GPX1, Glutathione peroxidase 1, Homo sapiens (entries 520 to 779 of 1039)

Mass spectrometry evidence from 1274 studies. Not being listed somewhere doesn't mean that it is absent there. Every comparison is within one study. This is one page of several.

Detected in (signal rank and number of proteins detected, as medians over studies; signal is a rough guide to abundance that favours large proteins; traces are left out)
• iPSC-derived astrocytes (Homo sapiens with JC polyomavirus) — #2100 of 7600 (1 study)
• embryo — #820 of 1200 (1 study)
• ACH-3P cells — #1200 of 2600 (1 study)
• H1792 cells — #1300 of 2900 (1 study)
• HPNE cells — #1700 of 4900 (1 study)
• CD4+ T cells — #2100 of 7700 (3 studies, 950 to 2300)
• exocrine pancreas parenchyma — #1200 of 2500 (1 study)
• neutrophils — #1300 of 2900 (5 studies, 920 to 1400)
• low-density neutrophils — #1400 of 3200 (1 study)
• frontal lobe — #1300 of 3000 (1 study)
• A-498 cells — #1800 of 5300 (2 studies)
• BJ fibroblasts — #1200 of 2500 (1 study)
• pluripotent stem cell-derived neurons — #1600 of 4100 (1 study)
• cultured cancer cells — #2200 of 8300 (1 study)
• hematopoietic stem cells — #1400 of 3500 (1 study)
• iPSC-derived midbrain progenitor cells — #2000 of 6700 (1 study)
• renal proximal tubular epithelial cells — #2100 of 7500 (1 study)
• tumor pericytes — #1800 of 5600 (1 study)
• medulla oblongata — #1300 of 2900 (1 study)
• AMO-1 cells — #1600 of 3900 (2 studies, 1500 to 1600)
• lymph node perfusate — #950 of 1500 (1 study)
• proximal tubular epithelial cells — #2000 of 6400 (1 study)
• MDA-MB-468 cells — #1900 of 5600 (5 studies, 1600 to 2300)
• sputum — #1100 of 1800 (3 studies, 660 to 1200)
• luminal progenitor cells — #1900 of 5800 (1 study)
• MDA-MB-231 cells — #1700 of 4800 (24 studies, middle half 1400 to 2600)
• bile duct — #1700 of 4600 (1 study)
• neural stem cell spheroids — #1300 of 2600 (1 study)
• ES-2 cells — #1800 of 4800 (1 study)
• Caki-2 cells — #1500 of 3300 (1 study)
• HGEK-16 gingival keratinocytes (Homo sapiens with Aggregatibacter aphrophilus) — #1500 of 3300 (1 study)
• iPSC-derived neural cells — #2300 of 8300 (1 study)
• pancreatic duct-like organoids — #1800 of 5200 (2 studies)
• JeKo-1 cells — #1900 of 5500 (1 study)
• ARPE-19 cells — #2100 of 6600 (2 studies, 1200 to 3000)
• SNU-387 cells — #2000 of 6300 (2 studies, 1500 to 2600)
• SW48 cells — #1500 of 3400 (1 study)
• MFM223 and MDA-MB-231 cells — #2100 of 6900 (1 study)
• HPAF-II cells — #1100 of 1900 (1 study)
• amnion — #1200 of 2100 (1 study)
• teratoma — #1500 of 3400 (1 study)
• renal proximal tubular epithelial cells (Homo sapiens with BK polyomavirus) — #2200 of 7500 (1 study)
• mesangial cells — #2100 of 6800 (1 study)
• hepatocyte spheroids — #1500 of 3200 (3 studies, 870 to 2100)
• UT-7 cells — #2000 of 5900 (1 study)
• prostate cancer cells — #2400 of 8400 (2 studies, 1400 to 3400)
• myoblasts (Homo sapiens with Zika virus) — #1500 of 3300 (1 study)
• skull bone marrow — #1700 of 4300 (1 study)
• seminal vesicle — #1100 of 1800 (1 study)
• pancreatic β-like cell spheroids — #1300 of 2400 (1 study)
• HEK293T cells — #2000 of 5600 (35 studies, middle half 1200 to 2800)
• HD-MB03 cells — #1700 of 4300 (2 studies, 1500 to 1900)
• ascending colon — #1200 of 2300 (1 study)
• SK-MEL-239 cells — #1800 of 4700 (1 study)
• HFF-1 cells (Homo sapiens with Human betaherpesvirus 5) — #1900 of 5100 (1 study)
• SEM cells — #2400 of 8100 (1 study)
• lung airway cells — #1000 of 1500 (1 study)
• SD-1 cells — #2000 of 5700 (1 study)
• NBL-S cells — #1700 of 3900 (1 study)
• SK-N-SH cells (Homo sapiens with West Nile virus) — #1500 of 3200 (1 study)
• HCT116 cells — #2000 of 5900 (22 studies, middle half 1600 to 2400)
• esophageal epithelium — #1300 of 2500 (1 study)
• CD8+ T cell clones — #1400 of 2800 (1 study)
• HPDE cells — #1400 of 2500 (1 study)
• stem cell-derived cardiomyocyte aggregates — #1700 of 4000 (1 study)
• HGEK-16 gingival keratinocytes (Homo sapiens with Aggregatibacter aphrophilus with Aggregatibacter actinomycetemcomitans) — #1600 of 3300 (1 study)
• OE19 cells — #1500 of 3200 (1 study)
• Huh7 cells — #2300 of 7500 (8 studies, middle half 960 to 3100)
• HUVEC-CS cells — #2100 of 5900 (1 study)
• gastric cancer cell lines — #2300 of 7500 (1 study)
• SK-N-SH cells — #1600 of 3300 (1 study)
• PC-3 cells — #2300 of 6900 (7 studies, 2000 to 4400)
• RERF-LC-KJ cells — #1600 of 3300 (1 study)
• HGEK-16 gingival keratinocytes (Homo sapiens with Aggregatibacter actinomycetemcomitans) — #1600 of 3300 (1 study)
• hippocampal graft (Homo sapiens with Mus musculus) — #2400 of 7600 (1 study)
• RPE1 cells — #1900 of 4600 (3 studies, 1600 to 2700)
• cortical plate — #1400 of 2600 (1 study)
• SK-N-SH cells (Homo sapiens with Japanese encephalitis virus) — #1600 of 3200 (1 study)
• NCI-H929 cells — #2600 of 8500 (1 study)
• urothelial cells (Homo sapiens with BK polyomavirus) — #2500 of 7500 (1 study)
• BT12 cells — #1400 of 2400 (1 study)
• urothelial cells — #2500 of 7500 (1 study)
• Tig120 fibroblasts — #1700 of 3500 (1 study)
• HEK293 cells — #2300 of 6400 (37 studies, middle half 1600 to 3000)
• Panc-1 cells — #2600 of 7800 (3 studies, 1700 to 2700)
• cartilage chondrocytes — #1600 of 3100 (1 study)
• NB1 cells — #2600 of 8300 (2 studies, 1100 to 4200)
• U2OS cells — #2100 of 5000 (15 studies, middle half 1400 to 2300)
• breast cell lines — #1400 of 2300 (1 study)
• 3D bone model — #1700 of 3300 (1 study)
• BxPC-3 cells — #1700 of 3400 (2 studies)
• A549 cells (Homo sapiens with Influenza A virus) — #2700 of 8600 (3 studies, 1300 to 4100)
• iPSC-derived neuronal cells — #2600 of 7600 (1 study)
• LNCaP-abl cells — #1300 of 1900 (1 study)
• Hs 578T cells — #2200 of 5600 (2 studies, 2100 to 2400)
• olfactory neuroepithelial cells — #1600 of 2900 (1 study)
• SF188 cells — #1600 of 2800 (1 study)
• stratum corneum — #1800 of 3500 (1 study)
• PEO1 cells — #2400 of 6300 (1 study)
• triple-negative breast cancer cells — #1400 of 2300 (1 study)
• organotypic epidermis — #2500 of 6700 (1 study)
• colon cancer cells — #2300 of 6100 (1 study)
• vertebra bone marrow — #2200 of 5400 (1 study)
• iPSC-derived cardiac cells — #2500 of 6800 (1 study)
• LM3 cells — #2200 of 5300 (1 study)
• IGROV1 cells — #2200 of 5200 (1 study)
• LS174T cells — #2100 of 4700 (2 studies, 1900 to 2300)
• Flp-In T-REx 293 cells — #2800 of 8300 (1 study)
• T cells — #1900 of 3700 (5 studies, 870 to 2100)
• HT-29 cells — #2800 of 8300 (4 studies, 1800 to 4100)
• appendix — #1400 of 2000 (1 study)
• ventricular zone — #1600 of 2600 (1 study)
• CA1 region of hippocampus — #2300 of 5300 (1 study)
• SW480 and SW620 cells — #1900 of 3700 (1 study)
• RPMI-8226 cells — #2200 of 4900 (3 studies, 800 to 3900)
• LNCaP AI cells — #2600 of 6700 (1 study)
• LOUCY cells — #1900 of 3600 (1 study)
• foreskin fibroblasts — #1700 of 3000 (3 studies, 1400 to 1800)
• SK-BR-3 cells — #2400 of 5600 (1 study)
• Purkinje cells — #1900 of 3400 (1 study)
• RC-K8 cells — #2900 of 7800 (1 study)
• BE(2)-C cells — #2400 of 5400 (2 studies, 2200 to 2600)
• BJ-5ta cells — #2600 of 6400 (1 study)
• 1BR3-hTERT cells — #2800 of 7400 (1 study)
• BT-549 cells — #2500 of 5900 (4 studies, 840 to 3700)
• CCRF-CEM cells — #2000 of 3600 (1 study)
• SCC-25 cells — #1900 of 3300 (1 study)
• stem cell-derived cerebral organoids — #2500 of 5600 (1 study)
• MM.1S cells — #2700 of 6400 (4 studies, 300 to 4900)
• B cells — #1800 of 2900 (3 studies, 540 to 2300)
• brown adipocytes — #1900 of 3100 (1 study)
• MDA-MB-231-LM2 cells — #2500 of 5600 (1 study)
• ALL-SIL cells — #1900 of 3300 (1 study)
• HGEK-16 gingival keratinocytes — #1900 of 3100 (1 study)
• KG-1a cells — #2600 of 6000 (1 study)
• PLB-985 cells — #2600 of 5900 (1 study)
• HCC1937 cells — #2200 of 4100 (1 study)
• KM12C cells — #2800 of 6800 (1 study)
• WI-38 cells — #1700 of 2500 (1 study)
• 2102Ep cells — #1900 of 3200 (1 study)
• SW620 cells — #2800 of 6800 (3 studies, 2200 to 3300)
• SK-MEL-2 cells — #2800 of 6600 (1 study)
• PEER cells — #2000 of 3400 (1 study)
• intrahepatic cholangiocarcinoma cell lines — #1800 of 2700 (1 study)
• VCaP cells — #2700 of 6300 (2 studies, 1800 to 3700)
• Expi293F cells — #2000 of 3400 (1 study)
• RCC4 cells — #2800 of 6300 (1 study)
• NCI-H1975 cells — #3100 of 7900 (1 study)
• H4 cells — #2500 of 5100 (1 study)
• JJN-3 cells — #3200 of 8400 (1 study)
• metastatic pancreatic ductal adenocarcinoma tumor — #3000 of 7000 (1 study)
• HEL92.1.7 cells — #2700 of 5800 (1 study)
• Flp-In 293 cells — #3100 of 7700 (1 study)
• GAMG cells — #3000 of 7000 (2 studies, 2200 to 3700)
• MO3.13 cells — #2000 of 3200 (1 study)
• DLD-1 cells — #2900 of 6600 (3 studies, 1700 to 3100)
• trophectoderm stem cells — #2000 of 3000 (1 study)
• HSB-2 cells — #2100 of 3300 (1 study)
• HK-2 cells (Homo sapiens with Severe acute respiratory syndrome coronavirus 2) — #2400 of 4300 (1 study)
• A549 cells — #3000 of 7100 (18 studies, middle half 2000 to 3700)
• DKFZ-BT40 cells — #2800 of 5600 (1 study)
• bone marrow mesenchymal stem cells — #2300 of 4000 (3 studies, 1000 to 3000)
• TT cells — #3300 of 8100 (1 study)
• C-28/I2 cells — #2300 of 3800 (1 study)
• HepG2 cells — #3100 of 6700 (17 studies, middle half 2000 to 3700)
• GP2d cells — #3100 of 6700 (1 study)
• KM12SM cells — #3100 of 6700 (1 study)
• JSQ-3 cells — #2100 of 3300 (1 study)
• MRC-5 cells (Homo sapiens with Simian adenovirus Y25 with Severe acute respiratory syndrome coronavirus 2) — #2900 of 5900 (1 study)
• HFFF-TERT fibroblasts — #3100 of 6900 (2 studies, 2600 to 3600)
• MD55A3 cells — #3300 of 7700 (1 study)
• DAOY cells — #2900 of 5900 (2 studies, 1100 to 4700)
• HCT-15 cells — #2900 of 5900 (2 studies, 1900 to 3900)
• BT-20 cells — #2900 of 6000 (2 studies, 2300 to 3600)
• LM2 cells — #3300 of 7400 (1 study)
• MIA PaCa-2 cells — #2700 of 5200 (2 studies, 2000 to 3500)
• KARPAS-45 cells — #2200 of 3400 (1 study)
• mammary epithelial and breast cancer cell lines — #2500 of 4300 (1 study)
• AC16 cells (Homo sapiens with Severe acute respiratory syndrome coronavirus 2) — #2600 of 4400 (1 study)
• Jurkat cells — #3200 of 6800 (9 studies, middle half 2200 to 3900)
• SCC13 cells — #2600 of 4400 (1 study)
• HFFF-TERT fibroblasts (Homo sapiens with Vaccinia virus) — #3200 of 6900 (2 studies, 2500 to 4000)
• Calu-3 cells (Homo sapiens with Severe acute respiratory syndrome coronavirus 2) — #3400 of 7400 (3 studies, 1400 to 3700)
• MDA-MB-415 cells — #2500 of 4000 (1 study)
• VL-17A cells — #3100 of 6100 (1 study)
• embryoid bodies — #3400 of 7200 (1 study)
• LS1034 cells — #3500 of 7900 (1 study)
• Ramos cells — #3300 of 6700 (2 studies, 2400 to 4200)
• SaOS-2 cells — #3400 of 7000 (1 study)
• RKO cells — #3400 of 7000 (5 studies, 2400 to 5000)
• A431 cells — #3700 of 7900 (3 studies, 1400 to 4300)
• A2780 cells — #3600 of 7600 (2 studies, 2700 to 4600)
• OPM-2 cells — #3800 of 8100 (1 study)
• Calu-3 cells — #3600 of 7400 (2 studies, 3600 to 3700)
• CD8+ CAR-T cells — #3400 of 6400 (1 study)
• D283 Med cells — #4200 of 9600 (1 study)
• ovarian clear cell carcinoma cells — #3400 of 6100 (1 study)
• SK-MEL-147 cells — #3900 of 8000 (1 study)
• T47D cells — #3100 of 5200 (2 studies, 2500 to 3700)
• 293T cells — #3800 of 7600 (1 study)
• OECM-1 cells — #3600 of 6700 (1 study)
• BLM cells — #3900 of 7700 (1 study)
• KG-1 cells — #3400 of 6000 (1 study)
• HepAD38 cells — #2900 of 4400 (1 study)
• AsPC-1 cells — #3600 of 6700 (1 study)
• giant cell tumor of bone cells — #3700 of 7000 (1 study)
• 293T cells (Homo sapiens with Severe acute respiratory syndrome coronavirus 2) — #3900 of 7600 (1 study)
• A549 cells (Homo sapiens with Influenza B virus) — #3300 of 5300 (1 study)
• PSN1 cells — #4400 of 8900 (1 study)
• NCI-H2030 cells — #3700 of 6200 (1 study)
• NALM-6 cells — #4200 of 8100 (1 study)
• HFFF2 cells (Homo sapiens with Human betaherpesvirus 5) — #3900 of 6800 (1 study)
• MOLT-4 cells — #3700 of 6100 (1 study)
• pancreatic cancer cells — #4000 of 7000 (2 studies, 3100 to 4900)
• Huh7 cells (Homo sapiens with Severe acute respiratory syndrome coronavirus 2) — #4200 of 7600 (1 study)
• A549-hACE2 cells (Homo sapiens with Severe acute respiratory syndrome coronavirus 2) — #4100 of 6700 (1 study)
• A549-hACE2 cells — #4100 of 6700 (1 study)
• PNT1A cells — #3700 of 5300 (1 study)
• cancer cell lines — #4200 of 6900 (2 studies, 3500 to 4900)
• SK-N-BE(2) cells — #4400 of 7600 (1 study)
• HFFF-TERT fibroblasts (Homo sapiens with Human betaherpesvirus 5) — #4300 of 7000 (2 studies, 4100 to 4500)
• Hep3B2.1-7 cells — #4400 of 6600 (1 study)
• K562 cells — #4400 of 6800 (2 studies, 3700 to 5200)
• QBI-293 cells — #4500 of 7000 (1 study)
• Caco-2 cells (Homo sapiens with Severe acute respiratory syndrome coronavirus 2) — #4700 of 7400 (1 study)
• SNU-423 cells — #4400 of 6600 (1 study)
• NCI-H1568 cells — #4600 of 7200 (1 study)
• Caco-2 cells — #4600 of 6800 (3 studies, 2800 to 4700)
• osteosarcoma cells — #4900 of 7100 (1 study)
• MEL202 R625G-DEG cells — #5300 of 7900 (1 study)
• SW1463 cells — #5500 of 8600 (1 study)
• T-ALL cells — #5200 of 7500 (1 study)

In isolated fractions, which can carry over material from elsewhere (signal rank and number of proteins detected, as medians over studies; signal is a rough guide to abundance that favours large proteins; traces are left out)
• breast adipose tissue, extracellular vesicles — #88 of 2300 (1 study)
• liver, mitochondria — #64 of 480 (1 study)
• MCF-12F cells, mitochondria — #140 of 2100 (1 study)
• engineered vascular tissue, ECM-enriched extract (guanidine) — #390 of 7800 (1 study)
• hippocampus, lysis buffer extract — #290 of 4300 (1 study)
• blood plasma, extracellular vesicles — #220 of 1700 (4 studies, 120 to 240)
• platelets, extracellular vesicles — #150 of 810 (1 study)
• circulating angiogenic cells, culture medium — #200 of 1100 (1 study)
• SH-SY5Y cells, mitochondria — #330 of 3000 (1 study)
• engineered vascular tissue, soluble extract — #560 of 8100 (1 study)
• seminal plasma, extracellular vesicles — #300 of 2200 (1 study)
• hippocampus, RIPA buffer extract — #450 of 4200 (1 study)
• myeloma plasma cells, cell surface — #330 of 2000 (1 study)
• HCT116 cells, extracellular vesicles — #190 of 630 (1 study)
• red blood cells, membranes — #260 of 1100 (1 study)
• HEK293F cells, cytoplasm — #580 of 5700 (1 study)
• lung, soluble fraction — #370 of 2300 (1 study)
• iPSC-derived cardiac fibroblast matrix, decellularized extracellular matrix — #620 of 5700 (1 study)
• MDA-MB-231 cells, mitochondria — #390 of 2100 (1 study)
• T47D cells, mitochondria — #400 of 2100 (1 study)
• blood plasma, depleted of abundant proteins — #480 of 3000 (3 studies, 180 to 850)
• HL-60 cells, SMA-resistant membranes — #330 of 1400 (1 study)
• MCF10A cells, extracellular vesicles — #430 of 2100 (1 study)
• retinal pigment epithelium, mitochondria-enriched fraction — #620 of 4100 (1 study)
• virions (Human betaherpesvirus 5 with Homo sapiens) — #510 of 2800 (1 study)
• metastatic melanoma tissue, extracellular vesicles — #770 of 6000 (1 study)
• brain microvascular endothelial cells, extracellular vesicles — #550 of 2900 (1 study)
• THP-1 cells, culture medium — #460 of 2000 (1 study)